## E3 ubiquitin-protein ligase RMD5 (RMD5) in Saccharomyces cerevisiae

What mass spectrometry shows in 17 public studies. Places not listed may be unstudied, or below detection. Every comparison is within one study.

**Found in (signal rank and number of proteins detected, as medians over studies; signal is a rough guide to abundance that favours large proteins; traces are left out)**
* cultured cells; rank 1900 of 3900 (7 studies, 1000 to 3200)
* meiotic cells; rank 1600 of 2600 (1 study)

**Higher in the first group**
* wild-type Saccharomyces cerevisiae cells grown in SCD medium; tunicamycin (4 h) vs untreated, in rpn4 deletion cells: 2.3-fold (n=4)
* Saccharomyces cerevisiae chemostat cultures at dilution rate 0.2 per hour; nitrogen limitation (C/N 30) vs carbon limitation: 2-fold (n=2)
* Saccharomyces cerevisiae chemostat cultures at dilution rate 0.2 per hour; nitrogen limitation (C/N 50) vs carbon limitation: 2.6-fold (n=2)
* Saccharomyces cerevisiae chemostat cultures at dilution rate 0.2 per hour; nitrogen limitation (C/N 115) vs carbon limitation: 3.1-fold (n=2)
* Saccharomyces cerevisiae cells grown in synthetic complete glucose medium; ups1Δ vs wild type: 2.4-fold (n=4)
* Saccharomyces cerevisiae cells; 42 °C for 60 min vs 25 °C, Hsf1-depleted Msn2/4-deleted cells: 4.5-fold (n=3)
* Saccharomyces cerevisiae cells; 37 °C for 60 min vs 25 °C, Hsf1-depleted Msn2/4-deleted cells: 4.1-fold (n=3)
* Saccharomyces cerevisiae cells; Hsf1 depletion with Msn2/Msn4 deletion vs wild type, at 37 °C for 60 min: 1.9-fold (n=3)
* Saccharomyces cerevisiae BY4741 cells; 2 h glycerol at 37°C vs glucose, wild type: 2-fold (n=4)
* whole-cell homogenate of Saccharomyces cerevisiae (strain SSY122) cells grown in SCD medium; 2 ug/ml tunicamycin (3 h) vs untreated: quantified only in tunicamycin (n=3)

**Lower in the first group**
* Saccharomyces cerevisiae cells; 2 h recovery vs YPE growth, wild type: 1.6-fold (n=3)

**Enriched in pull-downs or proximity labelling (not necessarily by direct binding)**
* anti-HA pull-downs from Saccharomyces cerevisiae cell lysates; HA-PUB1 WT pull-down vs background control pull-down: 6.1-fold (n=5)
* cobalt-affinity pull-downs from UV-irradiated Saccharomyces cerevisiae W303 cells; His-Hsc82 pull-down vs untagged strain pull-down: 2.3-fold (n=3)
* anti-HA pull-downs from Saccharomyces cerevisiae cells grown on ethanol; HA-Gid11 pull-down vs untagged control, cells grown on ethanol: quantified only in HA-Gid11 (n=4)
* anti-HA pull-downs from Saccharomyces cerevisiae cells grown on glucose; HA-Gid1 pull-down vs untagged control, cells grown on glucose: quantified only in Gid1 glucose (n=4)
* anti-HA pull-downs from Saccharomyces cerevisiae cells grown on glucose; HA-Gid7 pull-down vs untagged control, cells grown on glucose: quantified only in Gid7 glucose (n=4)
* anti-HA pull-downs from Saccharomyces cerevisiae cells grown on ethanol; HA-Gid1 pull-down vs untagged control, cells grown on ethanol: quantified only in Gid1 ethanol (n=4)
* anti-HA pull-downs from Saccharomyces cerevisiae cells grown on ethanol; HA-Gid7 pull-down vs untagged control, cells grown on ethanol: quantified only in Gid7 ethanol (n=4)